## Fatty acids, bile acids and eicosanoids in cecal contents of chow-fed 129S6/SvEvTac mice

Cecal contents came from 129S6/SvEvTac mice on standard chow, collected after a two-hour fast. A targeted reversed-phase LC-MS method in negative ion mode measured free fatty acids, bile acids and eicosanoids. This 129 substrain comes from a different vendor colony than 129S1/SvImJ and may carry a different gut microbiota.

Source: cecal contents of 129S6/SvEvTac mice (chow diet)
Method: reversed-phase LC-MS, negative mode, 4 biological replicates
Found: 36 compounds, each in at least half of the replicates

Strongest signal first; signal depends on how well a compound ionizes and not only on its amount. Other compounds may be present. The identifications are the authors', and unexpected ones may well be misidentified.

| rank | compound |
| --- | --- |
| 1 | Linoleic acid |
| 2 | Oleic acid |
| 3 | Palmitic acid |
| 4 | Stearic acid |
| 5 | DHA |
| 6 | gamma-Linolenic acid |
| 7 | Deoxycholic acid |
| 8 | Palmitoleic acid |
| 9 | EPA |
| 10 | Arachidonic acid |
| 11 | Dihomo-gamma-linolenic acid |
| 12 | Myristic acid |
| 13 | Docosapentaenoic acid |
| 14 | Tauro-beta-muricholic acid |
| 15 | beta-Muricholic acid |
| 16 | Adrenic acid |
| 17 | Cholic acid |
| 18 | Lithocholic acid |
| 19 | alpha-Muricholic acid |
| 20 | Taurocholic acid |
| 21 | Taurohyodeoxycholic acid or Tauroursodeoxycholic acid |
| 22 | Myristoleic acid |
| 23 | Chenodeoxycholic acid |
| 24 | Taurochenodeoxycholic acid |
| 25 | Taurodeoxycholic acid |
| 26 | LXA4 |
| 27 | 5-HETE |
| 28 | 15(S)-HETE |
| 29 | 12(S)-HETE |
| 30 | PGD2 |
| 31 | PGE1 |
| 32 | 9-HETE |
| 33 | Taurolithocholic acid |
| 34 | 11-HETE |
| 35 | Glycocholic acid |
| 36 | Glycodeoxycholic acid |

Linoleic, oleic, palmitic and stearic acid give the largest signals. The omega-3 fatty acids DHA and EPA are also prominent. Deoxycholic acid, produced by bacterial 7α-dehydroxylation, is the leading bile acid, while conjugated bile acids such as taurocholic acid are much lower.